Sputum proteome of primary ciliary dyskinesia compared with untreated cystic fibrosis in humans (rows 1–154 of 308)

Expectorated sputum from adolescents and adults with primary ciliary dyskinesia was compared with sputum from people with cystic fibrosis who were not yet on CFTR modulator therapy. In primary ciliary dyskinesia, inherited defects of motile cilia impair mucociliary clearance. In cystic fibrosis, a faulty CFTR chloride channel dehydrates the airway surface. Both lead to mucus retention, chronic infection and neutrophilic airway inflammation.

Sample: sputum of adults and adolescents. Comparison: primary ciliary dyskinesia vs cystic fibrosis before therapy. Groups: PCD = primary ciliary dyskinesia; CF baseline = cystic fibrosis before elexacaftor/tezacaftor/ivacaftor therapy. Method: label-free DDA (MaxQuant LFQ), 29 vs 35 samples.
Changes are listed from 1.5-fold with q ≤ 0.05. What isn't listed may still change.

Of 1511 proteins tested, 174 were higher and 134 lower in “PCD” than in “CF baseline”.

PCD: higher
Pulmonary surfactant-associated protein B (SFTPB) | 35-fold, 27/28 agree, q=2e-08
Pulmonary surfactant-associated protein A2 (SFTPA2/SFTPA1) | 22-fold, 26/28 agree, q=1e-06
Uteroglobin (SCGB1A1) | 19-fold, 26/28 agree, q=6e-07
Fatty acid-binding protein, adipocyte (FABP4) | 15-fold, 18/20 agree, q=0.0001
Transferrin receptor protein 1 (TFRC) | 13-fold, 22/26 agree, q=0.0001
Pigment epithelium-derived factor (SERPINF1) | 9.2-fold, 26/29 agree, q=2e-08
Mucin-16 (MUC16) | 7.6-fold, 26/29 agree, q=6e-06
Clusterin (CLU) | 7.6-fold, 25/29 agree, q=0.0002
Gamma-interferon-inducible lysosomal thiol reductase (IFI30) | 7-fold, 18/19 agree, q=0.001
Complement factor H (CFH) | 6.1-fold, 26/29 agree, q=3e-06
Secretoglobin family 3A member 2 (SCGB3A2) | 6-fold, 19/24 agree, q=0.009
High mobility group protein B2 (HMGB2) | 6-fold, 27/27 agree, q=1e-07
Protein-glutamine gamma-glutamyltransferase 2 (TGM2) | 5.8-fold, 24/29 agree, q=0.0001
Fructose-1,6-bisphosphatase 1 (FBP1) | 5.8-fold, 27/29 agree, q=3e-08
Histone H2A type 2-C (H2AC20/H2AC18) | 5.5-fold, 19/25 agree, q=0.002
Complement factor B (CFB) | 4.9-fold, 28/29 agree, q=1e-07
Protein LEG1 homolog (LEG1) | 4.9-fold, 26/29 agree, q=0.0002
Polyunsaturated fatty acid lipoxygenase ALOX15 (ALOX15) | 4.9-fold, 20/26 agree, q=0.0004
Beta-2-glycoprotein 1 (APOH) | 4.3-fold, 26/29 agree, q=0.0001
Ribonuclease pancreatic (RNASE1) | 4.3-fold, 24/26 agree, q=0.0003
Glutathione S-transferase A2 (GSTA2/GSTA1) | 4.3-fold, 25/29 agree, q=9e-05
Lysozyme C (LYZ) | 4.3-fold, 26/29 agree, q=3e-07
High mobility group protein B1 (HMGB1/HMGB1P1) | 4.1-fold, 27/29 agree, q=1e-06
HLA class II histocompatibility antigen, DR alpha chain (HLA-DRA) | 4.1-fold, 28/29 agree, q=7e-07
Mucin-4 (MUC4) | 4.1-fold, 27/29 agree, q=2e-06
Transmembrane glycoprotein NMB (GPNMB) | 4.1-fold, 20/21 agree, q=0.001
EGF-containing fibulin-like extracellular matrix protein 1 (EFEMP1) | 3.8-fold, 22/25 agree, q=0.0008
Vitamin D-binding protein (GC) | 3.8-fold, 27/29 agree, q=8e-05
Phospholipid transfer protein (PLTP) | 3.7-fold, 24/29 agree, q=0.0009
BPI fold-containing family B member 1 (BPIFB1) | 3.5-fold, 25/29 agree, q=3e-06
Pro-cathepsin H (CTSH) | 3.5-fold, 23/28 agree, q=0.0002
Liver carboxylesterase 1 (CES1) | 3.4-fold, 25/29 agree, q=8e-05
Retinoic acid receptor responder protein 1 (RARRES1) | 3.3-fold, 24/26 agree, q=0.0009
Serine protease HTRA1 (HTRA1) | 3.3-fold, 23/25 agree, q=6e-05
HLA class II histocompatibility antigen, DRB1 beta chain (HLA-DRB1) | 3.3-fold, 21/28 agree, q=0.0006
Cystatin-C (CST3) | 3.3-fold, 23/29 agree, q=0.004
Complement component C6 (C6) | 3.2-fold, 23/28 agree, q=0.002
Polymeric immunoglobulin receptor (PIGR) | 3.1-fold, 26/29 agree, q=0.0001
Antileukoproteinase (SLPI) | 3.1-fold, 26/29 agree, q=0.0001
IgGFc-binding protein (FCGBP) | 3-fold, 26/29 agree, q=0.0002
Alpha-2-HS-glycoprotein (AHSG) | 2.9-fold, 26/29 agree, q=0.001
Immunoglobulin lambda variable 3-25 (IGLV3-25) | 2.9-fold, 27/29 agree, q=8e-05
Cathepsin D (CTSD) | 2.9-fold, 26/29 agree, q=6e-07
Cathepsin B (CTSB) | 2.9-fold, 24/29 agree, q=6e-05
Prominin-1 (PROM1) | 2.9-fold, 25/29 agree, q=8e-05
Proline-rich protein 4 (PRR4) | 2.8-fold, 18/25 agree, q=0.05
Folate receptor alpha (FOLR1) | 2.8-fold, 23/26 agree, q=0.0008
Kallikrein-11 (KLK11) | 2.7-fold, 23/25 agree, q=0.003
Hepatoma-derived growth factor (HDGF) | 2.7-fold, 22/23 agree, q=6e-05
Beta-2-microglobulin (B2M) | 2.7-fold, 24/29 agree, q=0.0001
Calcyphosin (CAPS) | 2.5-fold, 24/29 agree, q=0.0009
Aldehyde dehydrogenase family 3 member B1 (ALDH3B1) | 2.5-fold, 25/29 agree, q=2e-05
Sulfhydryl oxidase 1 (QSOX1) | 2.5-fold, 26/29 agree, q=4e-06
Tenascin (TNC) | 2.5-fold, 19/27 agree, q=0.008
Immunoglobulin J chain (JCHAIN) | 2.5-fold, 26/29 agree, q=0.0003
Scavenger receptor cysteine-rich domain-containing protein DMBT1 (DMBT1) | 2.4-fold, 26/29 agree, q=0.005
Vitamin K-dependent protein S (PROS1) | 2.4-fold, 16/18 agree, q=0.002
Kininogen-1 (KNG1) | 2.4-fold, 21/28 agree, q=0.02
Mucin-5AC (MUC5AC) | 2.3-fold, 25/29 agree, q=0.0004
Stromal interaction molecule 1 (STIM1) | 2.3-fold, 14/18 agree, q=0.003
Peroxiredoxin-1 (PRDX1) | 2.3-fold, 24/29 agree, q=0.0008
Immunoglobulin heavy constant alpha 1 (IGHA1) | 2.2-fold, 26/29 agree, q=0.0002
Deoxynucleoside triphosphate triphosphohydrolase SAMHD1 (SAMHD1) | 2.2-fold, 25/29 agree, q=0.002
Immunoglobulin heavy constant alpha 2 (IGHA2) | 2.2-fold, 27/29 agree, q=0.001
Nucleobindin-1 (NUCB1) | 2.2-fold, 22/27 agree, q=0.0002
Neutral cholesterol ester hydrolase 1 (NCEH1) | 2.2-fold, 16/20 agree, q=0.02
Prostasin (PRSS8) | 2.2-fold, 24/28 agree, q=0.01
Galectin-3 (LGALS3) | 2.1-fold, 26/29 agree, q=3e-06
Zinc-alpha-2-glycoprotein (AZGP1) | 2.1-fold, 24/29 agree, q=0.02
Complement C4-B (C4B) | 2.1-fold, 26/29 agree, q=0.0001
Costars family protein ABRACL (ABRACL) | 2.1-fold, 13/16 agree, q=0.01
Lactoperoxidase (LPO) | 2.1-fold, 23/29 agree, q=0.03
Annexin A2 (ANXA2/ANXA2P2) | 2.1-fold, 24/29 agree, q=0.009
Immunoglobulin kappa variable 4-1 (IGKV4-1) | 2.1-fold, 23/29 agree, q=0.008
Calumenin (CALU) | 2.1-fold, 18/22 agree, q=0.05
Heterochromatin protein 1-binding protein 3 (HP1BP3) | 2.1-fold, 15/19 agree, q=0.02
Peptidyl-glycine alpha-amidating monooxygenase (PAM) | 2.1-fold, 22/26 agree, q=0.01

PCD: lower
Hemoglobin subunit alpha (HBA1) | 5-fold, 21/28 agree, q=0.0006
Hemoglobin subunit beta (HBB) | 4.9-fold, 22/28 agree, q=0.0001
Pantetheinase (VNN1) | 4-fold, 22/23 agree, q=1e-05
NLR family CARD domain-containing protein 4 (NLRC4) | 3.3-fold, 24/26 agree, q=4e-05
Maltase-glucoamylase (MGAM) | 3.2-fold, 22/29 agree, q=0.0005
Mast cell-expressed membrane protein 1 (MCEMP1) | 3-fold, 25/29 agree, q=2e-05
Tyrosine-protein kinase Fgr (FGR) | 2.9-fold, 24/29 agree, q=0.0001
Cytidine deaminase (CDA) | 2.8-fold, 21/28 agree, q=0.001
N-acetylglucosamine-6-sulfatase (GNS) | 2.7-fold, 28/29 agree, q=2e-07
Alpha-2-macroglobulin (A2M) | 2.7-fold, 25/29 agree, q=0.0002
Protein unc-13 homolog D (UNC13D) | 2.7-fold, 23/29 agree, q=0.003
Resistin (RETN) | 2.5-fold, 25/29 agree, q=0.0004
Acylamino-acid-releasing enzyme (APEH) | 2.4-fold, 24/29 agree, q=2e-06
Protein EVI2B (EVI2B) | 2.4-fold, 22/22 agree, q=5e-05
Formin-like protein 1 (FMNL1) | 2.4-fold, 26/29 agree, q=0.0009
Phospholipid scramblase 1 (PLSCR1) | 2.4-fold, 20/22 agree, q=0.0003
Cell adhesion molecule CEACAM8 (CEACAM8) | 2.4-fold, 23/29 agree, q=0.0007
Phospholipase B-like 1 (PLBD1) | 2.3-fold, 22/29 agree, q=0.003
Acidic leucine-rich nuclear phosphoprotein 32 family member E (ANP32E) | 2.3-fold, 15/17 agree, q=0.002
Interferon-induced transmembrane protein 2 (IFITM2) | 2.3-fold, 16/22 agree, q=0.004
Copine-2 (CPNE2) | 2.3-fold, 23/27 agree, q=0.0006
NAD-dependent malic enzyme, mitochondrial (ME2) | 2.2-fold, 25/29 agree, q=0.0001
G protein-coupled receptor kinase 6 (GRK6) | 2.2-fold, 11/13 agree, q=0.005
Tyrosine-protein kinase Fes/Fps (FES) | 2.2-fold, 15/18 agree, q=0.001
Leukocyte elastase inhibitor (SERPINB1) | 2.2-fold, 27/29 agree, q=2e-05
Lysosomal alpha-mannosidase (MAN2B1) | 2.2-fold, 23/27 agree, q=0.0006
Tyrosine-protein kinase HCK (HCK) | 2.2-fold, 25/29 agree, q=0.0003
Sulfotransferase 1A1 (SULT1A1/SULT1A2) | 2.2-fold, 24/29 agree, q=0.005
Neurobeachin-like protein 2 (NBEAL2) | 2.2-fold, 21/24 agree, q=0.003
Tyrosine-protein kinase SYK (SYK) | 2.2-fold, 24/29 agree, q=0.001
Phosphatidylinositol 3,4,5-trisphosphate-dependent Rac exchanger 1 protein (PREX1) | 2.2-fold, 17/20 agree, q=0.002
Ferritin heavy chain (FTH1) | 2.1-fold, 25/29 agree, q=0.005
Leucine-rich repeat serine/threonine-protein kinase 2 (LRRK2) | 2.1-fold, 13/16 agree, q=0.04
Unconventional myosin-Ig (MYO1G) | 2.1-fold, 23/27 agree, q=4e-05
ADP-ribosyl cyclase/cyclic ADP-ribose hydrolase 2 (BST1) | 2.1-fold, 21/29 agree, q=0.01
C5a anaphylatoxin chemotactic receptor 1 (C5AR1) | 2.1-fold, 18/22 agree, q=0.0009
Protein-tyrosine kinase 2-beta (PTK2B) | 2.1-fold, 17/19 agree, q=0.003
Serine/threonine-protein kinase 4 (STK4) | 2.1-fold, 21/25 agree, q=0.004
Sterol carrier protein 2 (SCP2) | 2-fold, 28/28 agree, q=4e-05
Ras-related protein Rab-27A (RAB27A) | 2-fold, 24/29 agree, q=0.0004
Protein kinase C beta type (PRKCB) | 2-fold, 23/29 agree, q=0.0008
NAD(P) transhydrogenase, mitochondrial (NNT) | 2-fold, 27/29 agree, q=0.002
Cystatin-A (CSTA) | 2-fold, 26/29 agree, q=0.0008
Myeloperoxidase (MPO) | 2-fold, 23/29 agree, q=0.001
Dedicator of cytokinesis protein 2 (DOCK2) | 2-fold, 23/29 agree, q=0.002
Arf-GAP with Rho-GAP domain, ANK repeat and PH domain-containing protein 1 (ARAP1) | 2-fold, 23/27 agree, q=0.01
Protein kinase C delta type (PRKCD) | 2-fold, 26/29 agree, q=0.001
NADPH oxidase 2 (CYBB) | 2-fold, 25/29 agree, q=0.001
Signal transducer and activator of transcription 5B (STAT5B) | 2-fold, 21/22 agree, q=8e-05
Serpin B10 (SERPINB10) | 1.9-fold, 22/29 agree, q=0.001
Neutrophil cytosol factor 4 (NCF4) | 1.9-fold, 25/29 agree, q=0.003
High affinity immunoglobulin epsilon receptor subunit gamma (FCER1G) | 1.9-fold, 24/27 agree, q=0.0007
Hemoglobin subunit delta (HBD) | 1.9-fold, 8/8 agree, q=0.04
Neutrophil collagenase (MMP8) | 1.9-fold, 22/29 agree, q=0.01
Pantetheine hydrolase VNN2 (VNN2) | 1.9-fold, 25/28 agree, q=0.01
Proteasome subunit beta type-8 (PSMB8) | 1.9-fold, 23/28 agree, q=0.005
Synaptophysin-like protein 1 (SYPL1) | 1.9-fold, 23/26 agree, q=0.001
Signal transducer and activator of transcription 3 (STAT3) | 1.9-fold, 23/28 agree, q=0.0005
Serum amyloid P-component (APCS) | 1.9-fold, 21/25 agree, q=0.02
Dysferlin (DYSF) | 1.9-fold, 22/29 agree, q=0.04
Solute carrier family 2, facilitated glucose transporter member 3 (SLC2A3/SLC2A14) | 1.9-fold, 25/29 agree, q=0.0009
Voltage-gated potassium channel subunit beta-2 (KCNAB2) | 1.8-fold, 20/28 agree, q=0.02
Protein XRP2 (RP2) | 1.8-fold, 21/27 agree, q=0.0004
Cell adhesion molecule CEACAM1 (CEACAM1) | 1.8-fold, 25/29 agree, q=0.002
Nicastrin (NCSTN) | 1.8-fold, 21/25 agree, q=0.001
Neutrophil cytosol factor 2 (NCF2) | 1.8-fold, 23/29 agree, q=0.003
Rho guanine nucleotide exchange factor 1 (ARHGEF1) | 1.8-fold, 18/22 agree, q=0.02
Cell cycle control protein 50A (TMEM30A) | 1.8-fold, 24/28 agree, q=0.0004
Alkyldihydroxyacetonephosphate synthase, peroxisomal (AGPS) | 1.8-fold, 19/25 agree, q=0.006
Azurocidin (AZU1) | 1.8-fold, 23/29 agree, q=0.008
Cyclin-dependent kinase 3 (CDK3/CDK2) | 1.8-fold, 14/17 agree, q=0.003
Leukocyte surface antigen CD47 (CD47) | 1.8-fold, 22/29 agree, q=0.003
Phospholipid-transporting ATPase IA (ATP8A1) | 1.8-fold, 20/24 agree, q=0.02
Calcium uniporter protein, mitochondrial (MCU) | 1.8-fold, 16/21 agree, q=0.01
N-acetylgalactosamine-6-sulfatase (GALNS) | 1.8-fold, 16/21 agree, q=0.006
Alpha-2-antiplasmin (SERPINF2) | 1.8-fold, 21/27 agree, q=0.03
Serpin B6 (SERPINB6) | 1.7-fold, 26/29 agree, q=0.0005

Neutrophil proteins such as myeloperoxidase, CEACAM8, MGAM, resistin and the kinases FGR and HCK are lower in primary ciliary dyskinesia, in keeping with milder neutrophilic inflammation. Surfactant proteins B and A, uteroglobin (SCGB1A1) and SCGB3A2 are markedly higher. Hemoglobin chains are also lower, which may reflect more blood in cystic fibrosis sputum. The groups are separate patient cohorts that may also differ in age and treatment as well as diagnosis.